Canis lupus DNA damage-binding protein 1 (DDB1)

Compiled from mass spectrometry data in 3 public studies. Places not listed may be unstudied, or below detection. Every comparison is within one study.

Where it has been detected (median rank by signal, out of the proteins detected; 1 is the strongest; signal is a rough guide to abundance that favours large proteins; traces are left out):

- SI-6 cells (Canis lupus familiaris with Influenza A virus) — no. 420 of 1300 (1 study)
- mammary tumor — no. 520 of 2000 (1 study)
- MDCK cells (Canis lupus familiaris with Influenza A virus) — no. 490 of 1300 (1 study)
- endothelial colony-forming cells — no. 1400 of 7200 (1 study)